Tc00.1047053509859.10, BAR domain-containing protein in Trypanosoma cruzi

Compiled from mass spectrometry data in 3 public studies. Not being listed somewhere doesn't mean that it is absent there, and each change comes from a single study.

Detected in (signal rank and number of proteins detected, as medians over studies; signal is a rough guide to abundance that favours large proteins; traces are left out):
• trypomastigotes	#1000 of 3400 (1 study)
• amastigotes	#1300 of 4700 (1 study)
• epimastigotes	#2100 of 7500 (1 study)
• cultured cells	#1500 of 2600 (2 studies, 1100 to 1900)

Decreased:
• Trypanosoma cruzi Sylvio X10 amastigotes purified from infected H9-C2 cardiomyocyte cultures vs Trypanosoma cruzi Sylvio X10 epimastigotes from axenic culture | amastigotes vs epimastigotes | 1.9× (n=4)